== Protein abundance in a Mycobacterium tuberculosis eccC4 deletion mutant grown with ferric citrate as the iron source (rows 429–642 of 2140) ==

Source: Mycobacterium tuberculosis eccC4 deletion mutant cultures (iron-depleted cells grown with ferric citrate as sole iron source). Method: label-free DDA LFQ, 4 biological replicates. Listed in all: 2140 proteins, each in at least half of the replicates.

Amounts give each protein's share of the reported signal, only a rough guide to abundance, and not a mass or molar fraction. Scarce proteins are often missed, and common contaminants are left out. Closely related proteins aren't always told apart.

  Rv2800 – Possible hydrolase [I6YEE6]  0.025%
  ask – Aspartokinase [P9WPX3]  0.025%
  cysG – Uroporphyrinogen III methylase [I6X5I7]  0.025%
  Rv3038c – Conserved protein [I6YAZ1]  0.025%
  Rv1899c – Uncharacterized protein Rv1899c [P9WK29]  0.025%
  esxN/esxV/esxI – ESAT-6-like protein EsxN [P9WNJ3]  0.025%
  fadD23 – Long-chain-fatty-acid--AMP ligase FadD23 [P9WQ47]  0.025%
  Rv0144 – Probable transcriptional regulatory protein (Possibly TetR-family) [P96821]  0.025%
  glgE – Alpha-1,4-glucan:maltose-1-phosphate maltosyltransferase [P9WQ17]  0.025%
  Rv2694c – Conserved protein [O07196]  0.025%
  hsp – Heat shock protein Hsp (Heat-stress-induced ribosome-binding protein A) [O53673]  0.025%
  metG – Methionine--tRNA ligase [P9WFU5]  0.025%
  Rv3311 – Conserved protein [O53362]  0.024%
  Rv0730 – DNA topoisomerase (ATP-hydrolyzing) [I6XW38]  0.024%
  Rv2716 – Uncharacterized protein Rv2716 [P9WL43]  0.024%
  moxR2 – Probable methanol dehydrogenase transcriptional regulatory protein MoxR2 [I6YGX9]  0.024%
  Rv1836c – Uncharacterized protein Rv1836c [P9WLQ9]  0.024%
  Rv3401 – Uncharacterized glycosyl hydrolase Rv3401 [P9WN13]  0.024%
  htdX – 3-hydroxyacyl-thioester dehydratase X [O53664]  0.024%
  moeZ – Probable adenylyltransferase/sulfurtransferase MoeZ [P9WMN7]  0.024%
  smc – Chromosome partition protein Smc [P9WGF3]  0.024%
  citA – Putative citrate synthase 2 [P9WPD3]  0.024%
  proS – Proline--tRNA ligase [P9WFT9]  0.024%
  pfkA – ATP-dependent 6-phosphofructokinase [P9WID7]  0.024%
  nuoD – NADH-quinone oxidoreductase subunit D [P9WJH5]  0.024%
  rho – Transcription termination factor Rho [P9WHF3]  0.024%
  ychF – Ribosome-binding ATPase YchF [O53459]  0.024%
  fadE7 – Acyl-CoA dehydrogenase FadE7 [P95208]  0.023%
  nuoG – NADH-quinone oxidoreductase subunit G [P9WIV9]  0.023%
  arcA – Arginine deiminase [P9WQ05]  0.023%
  rplC – Large ribosomal subunit protein uL3 [P9WH87]  0.023%
  fecB – Probable FEIII-dicitrate-binding periplasmic lipoprotein FecB [O53291]  0.023%
  Rv1683 – Possible bifunctional enzyme long-chain acyl-CoA synthase and lipase [O33185]  0.023%
  Rv3778c – Uncharacterized protein Rv3778c [P9WQ67]  0.023%
  eccA5 – ESX-5 secretion system protein EccA5 [P9WPI1]  0.023%
  bcp – Putative peroxiredoxin Rv2521 [P9WIE1]  0.023%
  ilvE – Branched-chain-amino-acid aminotransferase [P9WQ75]  0.023%
  Rv3688c – Conserved protein [I6X831]  0.023%
  Rv3369 – Conserved protein [O50398]  0.023%
  rpsH – Small ribosomal subunit protein uS8 [P9WH27]  0.023%
  Rv2054 – Conserved protein [O86353]  0.023%
  def – Peptide deformylase [P9WIJ3]  0.023%
  ceoB – Trk system potassium uptake protein TrkA [I6XF25]  0.023%
  Rv0146 – Putative S-adenosyl-L-methionine-dependent methyltransferase Rv0146 [P9WFJ3]  0.023%
  aroA – 3-phosphoshikimate 1-carboxyvinyltransferase [P9WPY5]  0.023%
  gadB – Glutamate decarboxylase [I6YG46]  0.023%
  Rv1096 – Possible glycosyl hydrolase [O53444]  0.023%
  espC – ESX-1 secretion-associated protein EspC [P9WJD7]  0.023%
  pknG – Serine/threonine-protein kinase PknG [P9WI73]  0.023%
  echA15 – Probable enoyl-CoA hydratase EchA15 (Enoyl hydrase) (Unsaturated acyl-CoA hydratase) (Crotonase) [I6YA03]  0.023%
  ahpC – Alkyl hydroperoxide reductase C [P9WQB7]  0.022%
  folD – Bifunctional protein FolD [P9WG81]  0.022%
  Rv2250A – Protein Rv2250A [L0TBY6]  0.022%
  nadA – Quinolinate synthase [P9WJK1]  0.022%
  lpqI – Beta-hexosaminidase LpqI [L7N6B0]  0.022%
  argS – Arginine--tRNA ligase [P9WFW5]  0.022%
  rplM – Large ribosomal subunit protein uL13 [P9WHE1]  0.022%
  infC – Translation initiation factor IF-3 [P9WKJ9]  0.022%
  Rv3368c – Possible oxidoreductase [O50397]  0.022%
  Rv1770 – Conserved protein [O06803]  0.022%
  pca – Pyruvate carboxylase [I6YEU0]  0.022%
  prfB – Peptide chain release factor 2 [P9WHG1]  0.022%
  tesA – Thioesterase TesA [P9WQD5]  0.022%
  ribE – Riboflavin synthase [P9WK35]  0.022%
  Rv3269 – Conserved protein [P96874]  0.022%
  hemL – Glutamate-1-semialdehyde 2,1-aminomutase [P9WMN9]  0.022%
  pgl – 6-phosphogluconolactonase [P9WQP5]  0.022%
  Rv2949c – Chorismate pyruvate-lyase [P9WIC5]  0.022%
  apeB – Probable M18 family aminopeptidase 2 [P9WHT1]  0.022%
  ppgK – Polyphosphate glucokinase [P9WIN1]  0.022%
  purU – Formyltetrahydrofolate deformylase [P9WHM3]  0.022%
  Rv0439c – Probable dehydrogenase/reductase [O53726]  0.021%
  tatA – Sec-independent protein translocase protein TatA [P9WGA1]  0.021%, seen in 3 of 4
  gatB – Aspartyl/glutamyl-tRNA(Asn/Gln) amidotransferase subunit B [P9WN61]  0.021%
  hns – Histone-like protein Rv3852 [I6YHB0]  0.021%, seen in 3 of 4
  Rv2172c – Conserved protein [O53506]  0.021%
  Rv0458 – Probable aldehyde dehydrogenase [P9WNY1]  0.021%
  Rv2629 – Uncharacterized protein Rv2629 [P9WL63]  0.021%
  rraA – Putative 4-hydroxy-4-methyl-2-oxoglutarate aldolase [P9WGY3]  0.021%
  Rv0898c – Uncharacterized protein Rv0898c [P9WKP5]  0.021%
  pknB – Serine/threonine-protein kinase PknB [P9WI81]  0.021%
  manA – Mannose-6-phosphate isomerase [O05898]  0.021%
  pheA – Prephenate dehydratase [P9WIC3]  0.021%
  gpm2 – Acid phosphatase [Q6MWZ7]  0.021%
  mpt83 – Cell surface glycolipoprotein MPT83 [P9WNF3]  0.021%
  Rv1144 – Uncharacterized oxidoreductase Rv1144 [P9WGQ7]  0.021%
  valS – Valine--tRNA ligase [P9WFS9]  0.02%
  Rv1211 – Conserved protein [O05312]  0.02%
  Rv1488 – Uncharacterized protein Rv1488 [P9WPR9]  0.02%
  bpoC – Putative non-heme bromoperoxidase BpoC [P9WNH1]  0.02%
  citE – Citrate lyase subunit beta-like protein [P9WPE1]  0.02%
  Rv0332 – Conserved protein [O07256]  0.02%
  Rv2901c – Uncharacterized protein Rv2901c [P9WL27]  0.02%
  fadA6 – Steroid 3-ketoacyl-CoA thiolase FadA6 [I6XHJ3]  0.02%
  pyrC – Dihydroorotase [P9WHL3]  0.02%
  sigH – ECF RNA polymerase sigma factor SigH [P9WGH9]  0.02%
  Rv2927c – Uncharacterized protein Rv2927c [P9WL15]  0.02%
  dnaJ1 – Chaperone protein DnaJ 1 [P9WNV9]  0.02%
  rpsR1 – Small ribosomal subunit protein bS18A [P9WH49]  0.02%
  ppsD – Phenolphthiocerol/phthiocerol polyketide synthase subunit D [P9WQE3]  0.02%
  pyrG – CTP synthase [P9WHK7]  0.02%
  Rv1544 – Possible ketoacyl reductase [Q10782]  0.02%
  ppsA – Phenolphthiocerol/phthiocerol polyketide synthase subunit A [P9WQE7]  0.02%
  Rv0925c – Conserved protein [I6Y946]  0.02%
  rplS – Large ribosomal subunit protein bL19 [P9WHC9]  0.02%
  Rv1780 – Conserved protein [O53931]  0.02%
  khpA – RNA-binding protein KhpA [P9WFM7]  0.02%
  Rv2074 – F420H(2)-dependent biliverdin reductase [P9WLL7]  0.02%
  thrS – Threonine--tRNA ligase [P9WFT5]  0.02%
  rmlC – dTDP-4-dehydrorhamnose 3,5-epimerase [P9WH11]  0.02%
  Rv2475c – Conserved protein [I6Y9E8]  0.02%
  Rv0959 – Uncharacterized protein Rv0959 [P9WKN1]  0.02%
  Rv3033 – DUF4333 domain-containing protein [I6YAY5]  0.02%
  alaS – Alanine--tRNA ligase [P9WFW7]  0.02%
  Rv1056 – Conserved protein [O53404]  0.019%
  Rv2955c – Conserved protein [P95137]  0.019%
  chdC – Coproheme decarboxylase [P9WL45]  0.019%
  trxB – Thioredoxin reductase [P9WHH1]  0.019%
  Rv2061c – Conserved protein [O86340]  0.019%
  echA1 – Probable enoyl-CoA hydratase EchA1 (Enoyl hydrase) (Unsaturated acyl-CoA hydratase) (Crotonase) [P96404]  0.019%
  atpFH – ATP synthase subunit b-delta [P9WPV3]  0.019%
  pcnA – Probable poly(A) polymerase PcnA (Polynucleotide adenylyltransferase) (NTP polymerase) (RNA adenylating enzyme) (Poly(A) polymerase) [L7N672]  0.019%
  glmS – Glutamine--fructose-6-phosphate aminotransferase [isomerizing] [P9WN49]  0.019%
  Rv0546c – Conserved protein [O06412]  0.019%
  sir – Sulfite reductase [ferredoxin] [P9WJ03]  0.019%
  nusB – Transcription antitermination protein NusB [P9WIV1]  0.019%
  folB – Dihydroneopterin aldolase [P9WNC5]  0.019%
  egtD – Histidine N-alpha-methyltransferase [P9WN47]  0.019%
  purT – Phosphoribosylglycinamide formyltransferase 2 [P95197]  0.019%
  bkdA – 3-methyl-2-oxobutanoate dehydrogenase subunit alpha [P9WIS3]  0.019%
  Rv0223c – Probable aldehyde dehydrogenase [I6X8S7]  0.019%
  ffh – Signal recognition particle protein [P9WGD7]  0.019%
  hisN – Histidinol-phosphatase [P95189]  0.019%
  kdc – Alpha-keto-acid decarboxylase [P9WG37]  0.019%
  argG – Argininosuccinate synthase [P9WPW7]  0.019%
  espK – ESX-1 secretion-associated protein EspK [P9WJC1]  0.019%
  Rv0079 – Dormancy associated translation inhibitor [P9WMA9]  0.019%
  Rv0457c – Probable peptidase [O07178]  0.019%
  gltX – Glutamate--tRNA ligase [P9WFV9]  0.019%
  typA – 50S ribosomal subunit assembly factor BipA [O06563]  0.019%
  Rv1314c – Corrinoid adenosyltransferase [P9WP99]  0.019%
  Rv1875 – Conserved protein [O07754]  0.019%
  PE25 – PE-PGRS family protein PE25 [I6X486]  0.019%, seen in 2 of 4
  thiC – Phosphomethylpyrimidine synthase [P9WG79]  0.018%
  mmpS3 – Probable transport accessory protein MmpS3 [P9WJT1]  0.018%
  pdtaS – Sensor histidine kinase PdtaS [P9WGL5]  0.018%
  gpmA – 2,3-bisphosphoglycerate-dependent phosphoglycerate mutase [P9WIC9]  0.018%
  Rv3485c – Probable short-chain type dehydrogenase/reductase [O06348]  0.018%
  darG – DNA ADP-ribosyl glycohydrolase [O53605]  0.018%
  Rv2962c – PGL/p-HBAD biosynthesis rhamnosyltransferase [P9WN09]  0.018%
  Rv2993c – Protein Rv2993c [I6Y276]  0.018%
  Rv1301 – Putative threonylcarbamoyl-AMP synthase [P9WGC9]  0.018%
  rpsK – Small ribosomal subunit protein uS11 [P9WH65]  0.018%, seen in 3 of 4
  bkdC – Dihydrolipoyllysine-residue acyltransferase component of branched-chain alpha-ketoacid dehydrogenase complex [O06159]  0.018%
  Rv0801 – Conserved protein [O06633]  0.018%
  Rv3528c – Methyltransferase [I6YGE4]  0.018%
  Rv2895c – Uncharacterized protein Rv2895c [P9WL31]  0.018%
  purL – Phosphoribosylformylglycinamidine synthase subunit PurL [P9WHL7]  0.018%
  Rv1732c – Conserved protein [P71990]  0.018%
  Rv2765 – Probable alanine rich hydrolase [I6XF92]  0.018%
  Rv0926c – 2,4-diaminopentanoate dehydrogenase C-terminal domain-containing protein [I6WZS8]  0.018%
  ppk – Polyphosphate kinase [P9WHV9]  0.018%
  cds1 – L-cysteine desulfhydrase Cds1 [O69652]  0.018%
  Rv2315c – Conserved protein [P71897]  0.018%
  pyrE – Orotate phosphoribosyltransferase [P9WHK9]  0.018%
  Rv0927c – Uncharacterized oxidoreductase Rv0927c [P9WGQ5]  0.018%
  phoP – Possible two component system response transcriptional positive regulator PhoP [P71814]  0.018%
  Rv1126c – Conserved protein [O06578]  0.018%
  Rv3587c – Probable conserved membrane protein [O53572]  0.017%
  Rv0183 – Monoacylglycerol lipase [O07427]  0.017%
  aroC – Chorismate synthase [P9WPY1]  0.017%
  cmaA2 – Cyclopropane mycolic acid synthase 2 [P9WPB5]  0.017%
  ppiB – Probable peptidyl-prolyl cis-trans isomerase B [P9WHW1]  0.017%
  Rv2923c – Uncharacterized protein Rv2923c [P9WL19]  0.017%
  dcd – dCTP deaminase, dUMP-forming [P9WP17]  0.017%
  hpf – Ribosome hibernation promotion factor [O05886]  0.017%
  purA – Adenylosuccinate synthetase [P9WHN3]  0.017%
  Rv0818 – Transcriptional regulatory protein [O53830]  0.017%
  dnaX – DNA polymerase III subunit gamma/tau [P9WNT9]  0.017%
  Rv0794c – Probable oxidoreductase [I6Y4U4]  0.017%
  rplP – Large ribosomal subunit protein uL16 [P9WHD5]  0.017%
  topA – DNA topoisomerase 1 [P9WG49]  0.017%
  Rv2509 – Probable short-chain type dehydrogenase/reductase [I6Y9I3]  0.017%
  Rv2239c – Uncharacterized protein Rv2239c [P9WLG9]  0.017%
  nrdF1 – Ribonucleoside-diphosphate reductase subunit beta nrdF1 [P9WH73]  0.017%
  mcr – Alpha-methylacyl-CoA racemase [O06543]  0.017%
  sppA – Possible protease IV SppA (Endopeptidase IV) (Signal peptide peptidase) [P95072]  0.017%
  Rv3671c – Serine protease Rv3671c [P9WHR9]  0.017%
  rplW – Large ribosomal subunit protein uL23 [P9WHB9]  0.017%
  Rv0634A – Uncharacterized protein Rv0634A [P9WKS5]  0.017%
  narG – Nitrate reductase alpha subunit [P9WJQ3]  0.017%
  dgt – Deoxyguanosinetriphosphate triphosphohydrolase-like protein [P9WNY7]  0.017%
  espI – ESX-1 secretion-associated protein EspI [P9WJC5]  0.017%
  bkdB – 3-methyl-2-oxobutanoate dehydrogenase subunit beta [P9WIS1]  0.017%
  Rv0795 – Insertion element IS6110 uncharacterized 12.0 kDa protein [P9WKH5]  0.017%
  nuoC – NADH-quinone oxidoreductase subunit C [P9WJH3]  0.016%
  dop – Pup deamidase/depupylase [P9WNU9]  0.016%
  mazF9 – Endoribonuclease MazF9 [P71650]  0.016%
  mpa – Proteasome-associated ATPase [P9WQN5]  0.016%
  Rv1109c – Uncharacterized protein Rv1109c [P9WM59]  0.016%
  Rv2030c – Uncharacterized protein Rv2030c [P9WLM1]  0.016%
  gatA – Glutamyl-tRNA(Gln) amidotransferase subunit A [P9WQA1]  0.016%
  Rv3131 – Putative NAD(P)H nitroreductase Rv3131 [P9WIZ7]  0.016%
  echA5 – Probable enoyl-CoA hydratase EchA5 (Enoyl hydrase) (Unsaturated acyl-CoA hydratase) (Crotonase) [I6Y4E8]  0.016%
  helZ – Probable helicase HelZ [I6YCF3]  0.016%
  map – Methionine aminopeptidase 2 [P9WK19]  0.016%
  Rv3788 – Uncharacterized protein Rv3788 [P9WKW7]  0.016%
  fgd1 – F420-dependent glucose-6-phosphate dehydrogenase [P9WNE1]  0.016%
  mec – CysO-cysteine peptidase [P9WHS1]  0.016%
  Rv0274 – Conserved protein [O53680]  0.016%
  gcvP – Probable glycine dehydrogenase (decarboxylating) [P9WN53]  0.016%
  Rv2212 – Uncharacterized protein Rv2212 [P9WMU7]  0.016%
  Rv0464c – Conserved protein [O53749]  0.016%
  cysNC – Bifunctional enzyme CysN/CysC [P9WNM5]  0.016%